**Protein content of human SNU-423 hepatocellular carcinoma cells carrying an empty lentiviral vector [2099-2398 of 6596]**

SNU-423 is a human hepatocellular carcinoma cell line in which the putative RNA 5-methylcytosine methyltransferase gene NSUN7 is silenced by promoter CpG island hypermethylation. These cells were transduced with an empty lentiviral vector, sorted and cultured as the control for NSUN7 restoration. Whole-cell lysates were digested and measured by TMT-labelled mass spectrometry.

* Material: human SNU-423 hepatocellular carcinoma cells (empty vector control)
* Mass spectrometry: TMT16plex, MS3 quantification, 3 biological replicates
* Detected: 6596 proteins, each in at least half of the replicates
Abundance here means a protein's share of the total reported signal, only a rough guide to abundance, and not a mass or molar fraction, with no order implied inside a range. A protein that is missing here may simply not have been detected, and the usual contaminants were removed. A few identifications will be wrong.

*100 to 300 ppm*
gene_name	accession	description
ALG1	Q9BT22	Chitobiosyldiphosphodolichol beta-mannosyltransferase
ALYREF	Q86V81	THO complex subunit 4
ARHGAP12	Q8IWW6	Rho GTPase-activating protein 12
ARL2	P36404	ADP-ribosylation factor-like protein 2
ASL	P04424	Argininosuccinate lyase
CCDC47	Q96A33	PAT complex subunit CCDC47
CCN1	O00622	CCN family member 1
CGN	Q9P2M7	Cingulin
CRTAP	O75718	Cartilage-associated protein
CTSL	P07711	Procathepsin L
DCBLD2	Q96PD2	Discoidin, CUB and LCCL domain-containing protein 2
DHX38	Q92620	Pre-mRNA-splicing factor ATP-dependent RNA helicase PRP16
EIF2B3	Q9NR50	Translation initiation factor eIF2B subunit gamma
EXOC6	Q8TAG9	Exocyst complex component 6
FKBP10	Q96AY3	Peptidyl-prolyl cis-trans isomerase FKBP10
GALE	Q14376	UDP-glucose 4-epimerase
GET4	Q7L5D6	Golgi to ER traffic protein 4 homolog
GMDS	O60547	GDP-mannose 4,6 dehydratase
GNE	Q9Y223	Bifunctional UDP-N-acetylglucosamine 2-epimerase/N-acetylmannosamine kinase
HARS2	P49590	Histidine--tRNA ligase, mitochondrial
HELLS	Q9NRZ9	Lymphoid-specific helicase
IMPA1	P29218	Inositol monophosphatase 1
IQGAP2	Q13576	Ras GTPase-activating-like protein IQGAP2
JAK1	P23458	Tyrosine-protein kinase JAK1
LRCH3	Q96II8	DISP complex protein LRCH3
LUC7L	Q9NQ29	Putative RNA-binding protein Luc7-like 1
MACROH2A2	Q9P0M6	Core histone macro-H2A.2
MIX23	Q4VC31	Protein MIX23
MON2	Q7Z3U7	Protein MON2 homolog
MPDZ	O75970	Multiple PDZ domain protein
MPRIP	Q6WCQ1	Myosin phosphatase Rho-interacting protein
NDUFS2	O75306	NADH dehydrogenase [ubiquinone] iron-sulfur protein 2, mitochondrial
NFU1	Q9UMS0	NFU1 iron-sulfur cluster scaffold homolog, mitochondrial
NNMT	P40261	Nicotinamide N-methyltransferase
NOL11	Q9H8H0	Nucleolar protein 11
NSA2	O95478	Ribosome biogenesis protein NSA2 homolog
PARN	O95453	Poly(A)-specific ribonuclease PARN
POLR1C	O15160	DNA-directed RNA polymerases I and III subunit RPAC1
POLR1G	O15446	DNA-directed RNA polymerase I subunit RPA34
RAB2A	P61019	Ras-related protein Rab-2A
RBM19	Q9Y4C8	Probable RNA-binding protein 19
RHOG	P84095	Rho-related GTP-binding protein RhoG
SCYL1	Q96KG9	N-terminal kinase-like protein
SNW1	Q13573	SNW domain-containing protein 1
SVIL	O95425	Supervillin
TBC1D22A	Q8WUA7	TBC1 domain family member 22A
TOX4	O94842	TOX high mobility group box family member 4
TRIM21	P19474	E3 ubiquitin-protein ligase TRIM21
TRIR	Q9BQ61	Telomerase RNA component interacting RNase
UNC45A	Q9H3U1	Protein unc-45 homolog A
UTP15	Q8TED0	U3 small nucleolar RNA-associated protein 15 homolog
VPS53	Q5VIR6	Vacuolar protein sorting-associated protein 53 homolog
WDR70	Q9NW82	WD repeat-containing protein 70
XPO4	Q9C0E2	Exportin-4

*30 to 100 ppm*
gene	protein_id	name
ABHD14B	Q96IU4	Putative protein-lysine deacylase ABHD14B
AGO2	Q9UKV8	Protein argonaute-2
ALDH3A2	P51648	Aldehyde dehydrogenase family 3 member A2
AMPH	P49418	Amphiphysin
ANKZF1	Q9H8Y5	tRNA endonuclease ANKZF1
ANP32A	P39687	Acidic leucine-rich nuclear phosphoprotein 32 family member A
APIP	Q96GX9	Methylthioribulose-1-phosphate dehydratase
ATG16L1	Q676U5	Autophagy-related protein 16-1
ATP6V0A1	Q93050	V-type proton ATPase 116 kDa subunit a 1
ATXN2	Q99700	Ataxin-2
AURKB	Q96GD4	Aurora kinase B
BICD2	Q8TD16	Protein bicaudal D homolog 2
BTAF1	O14981	TATA-binding protein-associated factor 172
BUD31	P41223	Protein BUD31 homolog
C11orf68	Q9H3H3	UPF0696 protein C11orf68
CAMK2D	Q13557	Calcium/calmodulin-dependent protein kinase type II subunit delta
CAPZA1	P52907	F-actin-capping protein subunit alpha-1
CARM1	Q86X55	Histone-arginine methyltransferase CARM1
CC2D1A	Q6P1N0	Coiled-coil and C2 domain-containing protein 1A
CCS	O14618	Copper chaperone for superoxide dismutase
CD151	P48509	CD151 antigen
CD46	P15529	Membrane cofactor protein
CDC16	Q13042	Cell division cycle protein 16 homolog
CDC42BPB	Q9Y5S2	Serine/threonine-protein kinase MRCK beta
CDC73	Q6P1J9	Parafibromin
CDCP1	Q9H5V8	CUB domain-containing protein 1
CDH2	P19022	Cadherin-2
CDK2	P24941	Cyclin-dependent kinase 2
CDV3	Q9UKY7	Protein CDV3 homolog
CELF1	Q92879	CUGBP Elav-like family member 1
CHAF1A	Q13111	Chromatin assembly factor 1 subunit A
CHD1	O14646	Chromodomain-helicase-DNA-binding protein 1
CHD1L	Q86WJ1	Chromodomain-helicase-DNA-binding protein 1-like
CHMP5	Q9NZZ3	Charged multivesicular body protein 5
CISD2	Q8N5K1	CDGSH iron-sulfur domain-containing protein 2
CLPTM1	O96005	Putative lipid scramblase CLPTM1
CLPTM1L	Q96KA5	Lipid scramblase CLPTM1L
CMPK1	P30085	UMP-CMP kinase
COMMD9	Q9P000	COMM domain-containing protein 9
COPS5	Q92905	COP9 signalosome complex subunit 5
COPS6	Q7L5N1	COP9 signalosome complex subunit 6
CPOX	P36551	Oxygen-dependent coproporphyrinogen-III oxidase, mitochondrial
CWF19L1	Q69YN2	CWF19-like protein 1
CYB5A	P00167	Cytochrome b5
CYP20A1	Q6UW02	Cytochrome P450 20A1
CYRIB	Q9NUQ9	CYFIP-related Rac1 interactor B
DCTN5	Q9BTE1	Dynactin subunit 5
DDRGK1	Q96HY6	DDRGK domain-containing protein 1
DDX51	Q8N8A6	ATP-dependent RNA helicase DDX51
DENR	O43583	Density-regulated protein
DFFA	O00273	DNA fragmentation factor subunit alpha
DIP2B	Q9P265	Disco-interacting protein 2 homolog B
DPP4	P27487	Dipeptidyl peptidase 4
DYNC1I2	Q13409	Cytoplasmic dynein 1 intermediate chain 2
EMC7	Q9NPA0	Endoplasmic reticulum membrane protein complex subunit 7
EMC8	O43402	ER membrane protein complex subunit 8
ERGIC3	Q9Y282	Endoplasmic reticulum-Golgi intermediate compartment protein 3
EXOC3	O60645	Exocyst complex component 3
EXOSC2	Q13868	Exosome complex component RRP4
FADS2	O95864	Acyl-CoA 6-desaturase
FAHD2A	Q96GK7	Oxaloacetate tautomerase FAHD2A, mitochondrial
FASTKD5	Q7L8L6	FAST kinase domain-containing protein 5, mitochondrial
FGD4	Q96M96	FYVE, RhoGEF and PH domain-containing protein 4
FKBP1A	P62942	Peptidyl-prolyl cis-trans isomerase FKBP1A
FYCO1	Q9BQS8	FYVE and coiled-coil domain-containing protein 1
GAR1	Q9NY12	H/ACA ribonucleoprotein complex subunit 1
GATAD2B	Q8WXI9	Transcriptional repressor p66-beta
GATD3	P0DPI2	Glutamine amidotransferase-like class 1 domain-containing protein 3, mitochondrial
GCDH	Q92947	Glutaryl-CoA dehydrogenase, mitochondrial
GFM2	Q969S9	Ribosome-releasing factor 2, mitochondrial
GMFB	P60983	Glia maturation factor beta
GMPR2	Q9P2T1	GMP reductase 2
GOLGA2	Q08379	Golgin subfamily A member 2
GOLGA5	Q8TBA6	Golgin subfamily A member 5
GPAA1	O43292	GPI-anchor transamidase component GPAA1
GPT2	Q8TD30	Alanine aminotransferase 2
GPX4	P36969	Phospholipid hydroperoxide glutathione peroxidase GPX4
GPX8	Q8TED1	Probable glutathione peroxidase 8
GSDME	O60443	Gasdermin-E
GTPBP6	O43824	Putative GTP-binding protein 6
GYG1	P46976	Glycogenin-1
H1-2	P16403	Histone H1.2
H2AC21	Q8IUE6	Histone H2A type 2-B
H3-7	Q5TEC6	Histone H3-7
H6PD	O95479	GDH/6PGL endoplasmic bifunctional protein
HAT1	O14929	Histone acetyltransferase type B catalytic subunit
HDAC1	Q13547	Histone deacetylase 1
HDAC2	Q92769	Histone deacetylase 2
HEATR3	Q7Z4Q2	HEAT repeat-containing protein 3
HEBP1	Q9NRV9	Heme-binding protein 1
HIBADH	P31937	3-hydroxyisobutyrate dehydrogenase, mitochondrial
INTS3	Q68E01	Integrator complex subunit 3
ISG20L2	Q9H9L3	Interferon-stimulated 20 kDa exonuclease-like 2
ITCH	Q96J02	E3 ubiquitin-protein ligase Itchy homolog
ITGA1	P56199	Integrin alpha-1
ITGB5	P18084	Integrin beta-5
IWS1	Q96ST2	Protein IWS1 homolog
KIF3A	Q9Y496	Kinesin-like protein KIF3A
KIFBP	Q96EK5	KIF-binding protein
KPNA3	O00505	Importin subunit alpha-4
LIAT1	Q6ZQX7	Protein LIAT1
LYAR	Q9NX58	Cell growth-regulating nucleolar protein
LYPLAL1	Q5VWZ2	Lysophospholipase-like protein 1
MAPK14	Q16539	Mitogen-activated protein kinase 14
MAPK3	P27361	Mitogen-activated protein kinase 3
ME1	P48163	NADP-dependent malic enzyme
MED23	Q9ULK4	Mediator of RNA polymerase II transcription subunit 23
METTL3	Q86U44	N(6)-adenosine-methyltransferase catalytic subunit METTL3
MGME1	Q9BQP7	Mitochondrial genome maintenance exonuclease 1
MPHOSPH6	Q99547	M-phase phosphoprotein 6
MRPL22	Q9NWU5	Large ribosomal subunit protein uL22m
MRPL46	Q9H2W6	Large ribosomal subunit protein mL46
MTARC2	Q969Z3	Mitochondrial amidoxime reducing component 2
MTR	Q99707	Methionine synthase
MYO9B	Q13459	Unconventional myosin-IXb
NAPRT	Q6XQN6	Nicotinate phosphoribosyltransferase
NCAPD3	P42695	Condensin-2 complex subunit D3
NCK1	P16333	SH2/SH3 adapter protein NCK1
NCOA5	Q9HCD5	Nuclear receptor coactivator 5
NDRG1	Q92597	Protein NDRG1
NDRG3	Q9UGV2	Protein NDRG3
NDUFAF4	Q9P032	NADH dehydrogenase [ubiquinone] 1 alpha subcomplex assembly factor 4
NDUFB6	O95139	NADH dehydrogenase [ubiquinone] 1 beta subcomplex subunit 6
NF2	P35240	Merlin
NGDN	Q8NEJ9	Neuroguidin
NOB1	Q9ULX3	RNA-binding protein NOB1
NOC4L	Q9BVI4	Nucleolar complex protein 4 homolog
NOP14	P78316	Nucleolar protein 14
NOTCH2	Q04721	Neurogenic locus notch homolog protein 2
NRBP1	Q9UHY1	Nuclear receptor-binding protein
NTMT1	Q9BV86	N-terminal Xaa-Pro-Lys N-methyltransferase 1
NUDT9	Q9BW91	ADP-ribose pyrophosphatase, mitochondrial
NUSAP1	Q9BXS6	Nucleolar and spindle-associated protein 1
OAS3	Q9Y6K5	2'-5'-oligoadenylate synthase 3
PACSIN3	Q9UKS6	Protein kinase C and casein kinase substrate in neurons protein 3
PAPSS1	O43252	Bifunctional 3'-phosphoadenosine 5'-phosphosulfate synthase 1
PARG	Q86W56	Poly(ADP-ribose) glycohydrolase
PBXIP1	Q96AQ6	Pre-B-cell leukemia transcription factor-interacting protein 1
PCCA	P05165	Propionyl-CoA carboxylase alpha chain, mitochondrial
PCID2	Q5JVF3	PCI domain-containing protein 2
PCK2	Q16822	Phosphoenolpyruvate carboxykinase [GTP], mitochondrial
PCNT	O95613	Pericentrin
PCYT1A	P49585	Choline-phosphate cytidylyltransferase A
PDCD10	Q9BUL8	Programmed cell death protein 10
PDE12	Q6L8Q7	2',5'-phosphodiesterase 12
PDP1	Q9P0J1	[Pyruvate dehydrogenase [acetyl-transferring]]-phosphatase 1, mitochondrial
PEX19	P40855	Peroxisomal biogenesis factor 19
PI4KA	P42356	Phosphatidylinositol 4-kinase alpha
PIK3R4	Q99570	Phosphoinositide 3-kinase regulatory subunit 4
PLBD2	Q8NHP8	Putative phospholipase B-like 2
PLIN4	Q96Q06	Perilipin-4
PLK1	P53350	Serine/threonine-protein kinase PLK1
PNP	P00491	Purine nucleoside phosphorylase
POGLUT2	Q6UW63	Protein O-glucosyltransferase 2
PON2	Q15165	Serum paraoxonase/arylesterase 2
PPHLN1	Q8NEY8	Periphilin-1
PPIE	Q9UNP9	Peptidyl-prolyl cis-trans isomerase E
PPM1F	P49593	Protein phosphatase 1F
PPME1	Q9Y570	Protein phosphatase methylesterase 1
PPP1CA	P62136	Serine/threonine-protein phosphatase PP1-alpha catalytic subunit
PPP1R2	P41236	Protein phosphatase inhibitor 2
PPP2R1B	P30154	Serine/threonine-protein phosphatase 2A 65 kDa regulatory subunit A beta isoform
PPP3CA	Q08209	Protein phosphatase 3 catalytic subunit alpha
PSMB4	P28070	Proteasome subunit beta type-4
PWP2	Q15269	Periodic tryptophan protein 2 homolog
QDPR	P09417	Dihydropteridine reductase
RAB32	Q13637	Ras-related protein Rab-32
RABEP1	Q15276	Rab GTPase-binding effector protein 1
RAC2	P15153	Ras-related C3 botulinum toxin substrate 2
RAD23A	P54725	UV excision repair protein RAD23 homolog A
RBM47	A0AV96	RNA-binding protein 47
REPS1	Q96D71	RalBP1-associated Eps domain-containing protein 1
RHOT1	Q8IXI2	Mitochondrial Rho GTPase 1
RPA2	P15927	Replication protein A 32 kDa subunit
RPL7L1	Q6DKI1	Ribosomal protein uL30-like
RPS6KA1	Q15418	Ribosomal protein S6 kinase alpha-1
RRAGC	Q9HB90	Ras-related GTP-binding protein C
RRAS	P10301	Ras-related protein R-Ras
RSF1	Q96T23	Remodeling and spacing factor 1
S100A13	Q99584	Protein S100-A13
SARS2	Q9NP81	Serine--tRNA ligase, mitochondrial
SCAMP3	O14828	Secretory carrier-associated membrane protein 3
SEC11A	P67812	Signal peptidase complex catalytic subunit SEC11A
SEC22B	O75396	Vesicle-trafficking protein SEC22b
SEC24A	O95486	Protein transport protein Sec24A
SEC24B	O95487	Protein transport protein Sec24B
SEPTIN11	Q9NVA2	Septin-11
SFRP1	Q8N474	Secreted frizzled-related protein 1
SFSWAP	Q12872	Splicing factor, suppressor of white-apricot homolog
SH2D4A	Q9H788	SH2 domain-containing protein 4A
SH3GLB1	Q9Y371	Endophilin-B1
SLC12A2	P55011	Solute carrier family 12 member 2
SLC25A12	O75746	Electrogenic aspartate/glutamate antiporter SLC25A12, mitochondrial
SMC5	Q8IY18	Structural maintenance of chromosomes protein 5
SMG1	Q96Q15	Serine/threonine-protein kinase SMG1
SMTN	P53814	Smoothelin
SMURF2	Q9HAU4	E3 ubiquitin-protein ligase SMURF2
SNAP29	O95721	Synaptosomal-associated protein 29
SNTB2	Q13425	Beta-2-syntrophin
SRPK1	Q96SB4	SRSF protein kinase 1
SSH3	Q8TE77	Protein phosphatase Slingshot homolog 3
SSU72	Q9NP77	RNA polymerase II subunit A C-terminal domain phosphatase SSU72
STAU2	Q9NUL3	Double-stranded RNA-binding protein Staufen homolog 2
STK10	O94804	Serine/threonine-protein kinase 10
STK4	Q13043	Serine/threonine-protein kinase 4
STXBP2	Q15833	Syntaxin-binding protein 2
SYNE1	Q8NF91	Nesprin-1
TACO1	Q9BSH4	Translational activator of cytochrome c oxidase 1
TAGLN3	Q9UI15	Transgelin-3
TAP1	Q03518	Antigen peptide transporter 1
TAPBP	O15533	Tapasin
TBC1D24	Q9ULP9	TBC1 domain family member 24
TBC1D5	Q92609	TBC1 domain family member 5
TBCB	Q99426	Tubulin-folding cofactor B
TCAF1	Q9Y4C2	TRPM8 channel-associated factor 1
TCEAL4	Q96EI5	Transcription elongation factor A protein-like 4
TGOLN2	O43493	Trans-Golgi network integral membrane protein 2
THOC1	Q96FV9	THO complex subunit 1
TM9SF2	Q99805	Transmembrane 9 superfamily member 2
TMED2	Q15363	Transmembrane emp24 domain-containing protein 2
TMSB4X	P62328	Thymosin beta-4
TOMM34	Q15785	Mitochondrial import receptor subunit TOM34
TPRN	Q4KMQ1	Taperin
TRA2B	P62995	Transformer-2 protein homolog beta
TSNAX	Q99598	Translin-associated protein X
TUT7	Q5VYS8	Terminal uridylyltransferase 7
TXLNG	Q9NUQ3	Gamma-taxilin
UBASH3B	Q8TF42	Ubiquitin-associated and SH3 domain-containing protein B
UBE2I	P63279	SUMO-conjugating enzyme UBC9
UBE2V2	Q15819	Ubiquitin-conjugating enzyme E2 variant 2
UBL4A	P11441	Ubiquitin-like protein 4A
UCHL1	P09936	Ubiquitin carboxyl-terminal hydrolase isozyme L1
URB1	O60287	Nucleolar pre-ribosomal-associated protein 1
USP15	Q9Y4E8	Ubiquitin carboxyl-terminal hydrolase 15
UTP25	Q68CQ4	U3 small nucleolar RNA-associated protein 25 homolog
VAC14	Q08AM6	Protein VAC14 homolog
VASP	P50552	Vasodilator-stimulated phosphoprotein
VPS11	Q9H270	Vacuolar protein sorting-associated protein 11 homolog
VPS16	Q9H269	Vacuolar protein sorting-associated protein 16 homolog
VPS18	Q9P253	Vacuolar protein sorting-associated protein 18 homolog
WDR18	Q9BV38	WD repeat-containing protein 18
YTHDC2	Q9H6S0	3'-5' RNA helicase YTHDC2
ZMYM3	Q14202	Zinc finger MYM-type protein 3
ZMYND8	Q9ULU4	MYND-type zinc finger-containing chromatin reader ZMYND8
ZNF622	Q969S3	Cytoplasmic 60S subunit biogenesis factor ZNF622
ZWINT	O95229	Outer kinetochore KNL1 complex subunit ZWINT